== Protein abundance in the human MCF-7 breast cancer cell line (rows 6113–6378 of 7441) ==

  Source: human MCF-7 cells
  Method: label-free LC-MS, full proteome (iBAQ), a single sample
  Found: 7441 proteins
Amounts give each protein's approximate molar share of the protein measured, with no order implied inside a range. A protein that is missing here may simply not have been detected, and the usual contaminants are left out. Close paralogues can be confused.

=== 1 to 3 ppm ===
  ABCB1 (ATP-dependent translocase ABCB1)
  ABCG1 (ATP-binding cassette sub-family G member 1)
  ACOT1/ACOT2 (Acyl-coenzyme A thioesterase 1)
  ADAM22 (Disintegrin and metalloproteinase domain-containing protein 22)
  ADAMTS19 (A disintegrin and metalloproteinase with thrombospondin motifs 19)
  ADSS1 (Adenylosuccinate synthetase isozyme 1)
  AIRIM (AFG2-interacting ribosome maturation factor)
  AKAP12 (A-kinase anchor protein 12)
  ANKRD35 (Ankyrin repeat domain-containing protein 35)
  ANKRD39 (Ankyrin repeat domain-containing protein 39)
  ANKRD46 (Ankyrin repeat domain-containing protein 46)
  ARHGEF26 (Rho guanine nucleotide exchange factor 26)
  ARMC5 (Armadillo repeat-containing protein 5)
  ARSB (Arylsulfatase B)
  ASAH2 (Neutral ceramidase)
  ATP11A (Phospholipid-transporting ATPase IH)
  ATP7A (Copper-transporting ATPase 1)
  BAG4 (BAG family molecular chaperone regulator 4)
  BAZ2B (Bromodomain adjacent to zinc finger domain protein 2B)
  BCAS1 (Breast carcinoma-amplified sequence 1)
  BICRA (BRD4-interacting chromatin-remodeling complex-associated protein)
  BRCA1 (Breast cancer type 1 susceptibility protein)
  BTBD1 (BTB/POZ domain-containing protein 1)
  BUB1 (Mitotic checkpoint serine/threonine-protein kinase BUB1)
  CADM4 (Cell adhesion molecule 4)
  CARD8 (Caspase recruitment domain-containing protein 8)
  CARD9 (Caspase recruitment domain-containing protein 9)
  CBX6 (Chromobox protein homolog 6)
  CCDC97 (Coiled-coil domain-containing protein 97)
  CD84 (SLAM family member 5)
  CDK17 (Cyclin-dependent kinase 17)
  CDR2 (Cerebellar degeneration-related protein 2)
  CENPF (Centromere protein F)
  CENPH (Centromere protein H)
  CEP76 (Centrosomal protein of 76 kDa)
  CEP78 (Centrosomal protein of 78 kDa)
  CHKA (Choline kinase alpha)
  CLSTN1 (Calsyntenin-1)
  CNOT8 (CCR4-NOT transcription complex subunit 8)
  CNRIP1 (CB1 cannabinoid receptor-interacting protein 1)
  COP1 (E3 ubiquitin-protein ligase COP1)
  COX18 (Cytochrome c oxidase assembly protein COX18, mitochondrial)
  CROT (Peroxisomal carnitine O-octanoyltransferase)
  CRTAP (Cartilage-associated protein)
  CWC25 (Pre-mRNA-splicing factor CWC25 homolog)
  DAB2IP (Disabled homolog 2-interacting protein)
  DACH1 (Dachshund homolog 1)
  DCUN1D4 (DCN1-like protein 4)
  DENND11 (DENN domain-containing protein 11)
  DFFB (DNA fragmentation factor subunit beta)
  DIRAS1 (GTP-binding protein Di-Ras1)
  DNAJB5 (DnaJ homolog subfamily B member 5)
  DNAJC16 (DnaJ homolog subfamily C member 16)
  DNAJC17 (DnaJ homolog subfamily C member 17)
  DNAJC30 (DnaJ homolog subfamily C member 30, mitochondrial)
  DOCK9 (Dedicator of cytokinesis protein 9)
  DPYD (Dihydropyrimidine dehydrogenase [NADP(+)])
  DVL3 (Segment polarity protein dishevelled homolog DVL-3)
  EBF3/EBF2 (Transcription factor COE3)
  ELAPOR2 (Endosome-lysosome associated apoptosis and autophagy regulator family member 2)
  ENGASE (Cytosolic endo-beta-N-acetylglucosaminidase)
  EPDR1 (Mammalian ependymin-related protein 1)
  ERAP2 (Endoplasmic reticulum aminopeptidase 2)
  ERCC5 (DNA excision repair protein ERCC-5)
  ETV6 (Transcription factor ETV6)
  FAM111A (Serine protease FAM111A)
  FAM76A (Protein FAM76A)
  FAM83G (Protein FAM83G)
  FANCF (Fanconi anemia group F protein)
  FASTKD3 (FAST kinase domain-containing protein 3, mitochondrial)
  FBH1 (F-box DNA helicase 1)
  FBXL15 (F-box/LRR-repeat protein 15)
  FBXL6 (F-box/LRR-repeat protein 6)
  FBXL8 (F-box/LRR-repeat protein 8)
  FBXO30 (F-box only protein 30)
  FBXO45 (F-box/SPRY domain-containing protein 1)
  FEM1B (Protein fem-1 homolog B)
  FGFR1OP2 (FGFR1 oncogene partner 2)
  FGFR4 (Fibroblast growth factor receptor 4)
  GEN1 (Flap endonuclease GEN homolog 1)
  GFOD1 (Glucose-fructose oxidoreductase domain-containing protein 1)
  GIMAP1 (GTPase IMAP family member 1)
  GK/GK3 (Glycerol kinase)
  GOLM1 (Golgi membrane protein 1)
  GPR180 (Integral membrane protein GPR180)
  GUCY1B1 (Guanylate cyclase soluble subunit beta-1)
  HDAC4 (Histone deacetylase 4)
  HEATR5A (HEAT repeat-containing protein 5A)
  HERC2 (E3 ubiquitin-protein ligase HERC2)
  HOMER2 (Homer protein homolog 2)
  HPSE (Heparanase)
  IBTK (Inhibitor of Bruton tyrosine kinase)
  IFT52 (Intraflagellar transport protein 52 homolog)
  IFT57 (Intraflagellar transport protein 57 homolog)
  IL17RA (Interleukin-17 receptor A)
  ISG15 (Ubiquitin-like protein ISG15)
  ITFG1 (T-cell immunomodulatory protein)
  JAK1 (Tyrosine-protein kinase JAK1)
  KAT14 (Cysteine-rich protein 2-binding protein)
  KAT5 (Histone acetyltransferase KAT5)
  KATNB1 (Katanin p80 WD40 repeat-containing subunit B1)
  KDM2A (Lysine-specific demethylase 2A)
  KDM4A (Lysine-specific demethylase 4A)
  KDM6A (Lysine-specific demethylase 6A)
  KIF16B (Kinesin-like protein KIF16B)
  KLC3 (Kinesin light chain 3)
  KLF10 (Krueppel-like factor 10)
  KMT2C (Histone-lysine N-methyltransferase 2C)
  KNL1 (Outer kinetochore KNL1 complex subunit KNL1)
  LARGE1 (Xylosyl- and glucuronyltransferase LARGE1)
  LGALS8 (Galectin-8)
  LIG4 (DNA ligase 4)
  LIPT2 (Octanoyl-[acyl-carrier-protein]:protein N-octanoyltransferase LIPT2, mitochondrial)
  LTBP1 (Latent-transforming growth factor beta-binding protein 1)
  MAB21L1 (Putative nucleotidyltransferase MAB21L1)
  MAN2B2 (Epididymis-specific alpha-mannosidase)
  MAP3K11 (Mitogen-activated protein kinase kinase kinase 11)
  MAP3K7 (Mitogen-activated protein kinase kinase kinase 7)
  MAP4K1 (Mitogen-activated protein kinase kinase kinase kinase 1)
  MAP4K3 (Mitogen-activated protein kinase kinase kinase kinase 3)
  MARVELD2 (MARVEL domain-containing protein 2)
  MAT1A (S-adenosylmethionine synthase isoform type-1)
  MED13 (Mediator of RNA polymerase II transcription subunit 13)
  MFSD14B (Hippocampus abundant transcript-like protein 1)
  MIB1 (E3 ubiquitin-protein ligase MIB1)
  MINDY1 (Ubiquitin carboxyl-terminal hydrolase MINDY-1)
  MISP (Mitotic interactor and substrate of PLK1)
  MTCL3 (Microtubule cross-linking factor 3)
  MTG2 (Mitochondrial ribosome-associated GTPase 2)
  MTLN (Mitoregulin)
  MTMR11 (Myotubularin-related protein 11)
  MTRF1 (Peptide chain release factor 1, mitochondrial)
  MTUS1 (Microtubule-associated tumor suppressor 1)
  MVP (Major vault protein)
  MYCBP2 (E3 ubiquitin-protein ligase MYCBP2)
  N4BP3 (NEDD4-binding protein 3)
  NEURL4 (Neuralized-like protein 4)
  NF2 (Merlin)
  NFIX (Nuclear factor 1 X-type)
  NFKBIE (NF-kappa-B inhibitor epsilon)
  NFX1 (Transcriptional repressor NF-X1)
  NGRN (Neugrin)
  NPDC1 (Neural proliferation differentiation and control protein 1)
  NRXN1 (Neurexin-1)
  OGFRL1 (Opioid growth factor receptor-like protein 1)
  OPHN1 (Oligophrenin-1)
  ORC1 (Origin recognition complex subunit 1)
  OSCP1 (Protein OSCP1)
  P3H4 (Endoplasmic reticulum protein SC65)
  PAAT (ATPase PAAT)
  PALMD (Palmdelphin)
  PANK1 (Pantothenate kinase 1)
  PARP12 (Protein mono-ADP-ribosyltransferase PARP12)
  PCDHA6 (Protocadherin alpha-6)
  PDLIM3 (PDZ and LIM domain protein 3)
  PDZD8 (PDZ domain-containing protein 8)
  PHAF1 (Phagosome assembly factor 1)
  PIGN (GPI ethanolamine phosphate transferase 1)
  PIP4P2 (Type 2 phosphatidylinositol 4,5-bisphosphate 4-phosphatase)
  PITPNM1 (Membrane-associated phosphatidylinositol transfer protein 1)
  PLCB2 (1-phosphatidylinositol 4,5-bisphosphate phosphodiesterase beta-2)
  PLEKHA1 (Pleckstrin homology domain-containing family A member 1)
  PLEKHA7 (Pleckstrin homology domain-containing family A member 7)
  POLI (DNA polymerase iota)
  POTEE (POTE ankyrin domain family member E)
  PPP2R2D (Serine/threonine-protein phosphatase 2A 55 kDa regulatory subunit B delta isoform)
  PRDM15 (PR domain zinc finger protein 15)
  PRPF40B (Pre-mRNA-processing factor 40 homolog B)
  PSD3 (PH and SEC7 domain-containing protein 3)
  PTCD2 (Pentatricopeptide repeat-containing protein 2, mitochondrial)
  PTK2B (Protein-tyrosine kinase 2-beta)
  PTPN13 (Tyrosine-protein phosphatase non-receptor type 13)
  PUS10 (tRNA pseudouridine synthase Pus10)
  PXDN (Peroxidasin homolog)
  QSER1 (Glutamine and serine-rich protein 1)
  RAI14 (Ankycorbin)
  RASGRP1 (RAS guanyl-releasing protein 1)
  RASSF2 (Ras association domain-containing protein 2)
  RCHY1 (RING finger and CHY zinc finger domain-containing protein 1)
  RETREG1 (Reticulophagy regulator 1)
  RFWD3 (E3 ubiquitin-protein ligase RFWD3)
  RFX7 (DNA-binding protein RFX7)
  RGS12 (Regulator of G-protein signaling 12)
  RHPN1 (Rhophilin-1)
  RNF169 (E3 ubiquitin-protein ligase RNF169)
  RNF216 (E3 ubiquitin-protein ligase RNF216)
  RNF34 (E3 ubiquitin-protein ligase RNF34)
  RPAP2 (Putative RNA polymerase II subunit B1 CTD phosphatase RPAP2)
  RTL1 (Retrotransposon-like protein 1)
  RUFY3 (Protein RUFY3)
  SALL2 (Sal-like protein 2)
  SAMD4B (Protein Smaug homolog 2)
  SAPCD2 (Suppressor APC domain-containing protein 2)
  SCAP (Sterol regulatory element-binding protein cleavage-activating protein)
  SETD5 (Histone-lysine N-methyltransferase SETD5)
  SH3BP5 (SH3 domain-binding protein 5)
  SHANK2 (SH3 and multiple ankyrin repeat domains protein 2)
  SHKBP1 (SH3KBP1-binding protein 1)
  SIK3 (Serine/threonine-protein kinase SIK3)
  SIRT7 (NAD-dependent protein deacetylase sirtuin-7)
  SLC22A23 (Solute carrier family 22 member 23)
  SLC35F6 (Solute carrier family 35 member F6)
  SLU7 (Pre-mRNA-splicing factor SLU7)
  SMARCA1 (SWI/SNF-related matrix-associated actin-dependent regulator of chromatin subfamily A member 1)
  SMURF2 (E3 ubiquitin-protein ligase SMURF2)
  SNRNP48 (U11/U12 small nuclear ribonucleoprotein 48 kDa protein)
  SOX13 (Transcription factor SOX-13)
  SPAG5 (Sperm-associated antigen 5)
  SPIRE1 (Protein spire homolog 1)
  ST3GAL1 (CMP-N-acetylneuraminate-beta-galactosamide-alpha-2,3-sialyltransferase 1)
  STIM2 (Stromal interaction molecule 2)
  STK32C (Serine/threonine-protein kinase 32C)
  STXBP4 (Syntaxin-binding protein 4)
  SUSD2 (Sushi domain-containing protein 2)
  SUZ12 (Polycomb protein SUZ12)
  SYNM (Synemin)
  SYTL1 (Synaptotagmin-like protein 1)
  TARS3 (Threonine--tRNA ligase 2, cytoplasmic)
  TBL1X (F-box-like/WD repeat-containing protein TBL1X)
  TCF19 (Transcription factor 19)
  TENT2 (Poly(A) RNA polymerase GLD2)
  TET2 (Methylcytosine dioxygenase TET2)
  THSD4 (Thrombospondin type-1 domain-containing protein 4)
  TIFAB (TRAF-interacting protein with FHA domain-containing protein B)
  TLN2 (Talin-2)
  TMEM126B (Complex I assembly factor TMEM126B, mitochondrial)
  TMEM201 (Transmembrane protein 201)
  TMEM209 (Transmembrane protein 209)
  TMEM64 (Transmembrane protein 64)
  TMEM94 (Transmembrane protein 94)
  TOR1B (Torsin-1B)
  TPM2 (Tropomyosin beta chain)
  TRIM36 (E3 ubiquitin-protein ligase TRIM36)
  TRIM41 (E3 ubiquitin-protein ligase TRIM41)
  TRPM7 (Transient receptor potential cation channel subfamily M member 7)
  TRUB2 (Pseudouridylate synthase TRUB2, mitochondrial)
  TTC21B (Tetratricopeptide repeat protein 21B)
  TTPAL (Alpha-tocopherol transfer protein-like)
  TUBA4A (Tubulin alpha-4A chain)
  TUBGCP6 (Gamma-tubulin complex component 6)
  TWSG1 (Twisted gastrulation protein homolog 1)
  TXNL4B (Thioredoxin-like protein 4B)
  UBE2J2 (Ubiquitin-conjugating enzyme E2 J2)
  UBR3 (E3 ubiquitin-protein ligase UBR3)
  USP16 (Ubiquitin carboxyl-terminal hydrolase 16)
  USP30 (Ubiquitin carboxyl-terminal hydrolase 30)
  VAV3 (Guanine nucleotide exchange factor VAV3)
  VPS41 (Vacuolar protein sorting-associated protein 41 homolog)
  WDR46 (WD repeat-containing protein 46)
  WDR75 (WD repeat-containing protein 75)
  WDR81 (WD repeat-containing protein 81)
  WWC1 (Protein KIBRA)
  YEATS2 (YEATS domain-containing protein 2)
  YY1AP1 (YY1-associated protein 1)
  ZBTB5 (Zinc finger and BTB domain-containing protein 5)
  ZBTB9 (Zinc finger and BTB domain-containing protein 9)
  ZDHHC6 (Palmitoyltransferase ZDHHC6)
  ZHX1 (Zinc fingers and homeoboxes protein 1)
  ZHX1-C8orf76/C8orf76 (Zinc fingers and homeoboxes protein 1, isoform 2)
  ZKSCAN4 (Zinc finger protein with KRAB and SCAN domains 4)
  ZNF516 (Zinc finger protein 516)
  ZNF644 (Zinc finger protein 644)
  ZNF668 (Zinc finger protein 668)
  ZNF93 (Zinc finger protein 93)
  ZRANB3 (DNA annealing helicase and endonuclease ZRANB3)
  ZXDC (Zinc finger protein ZXDC)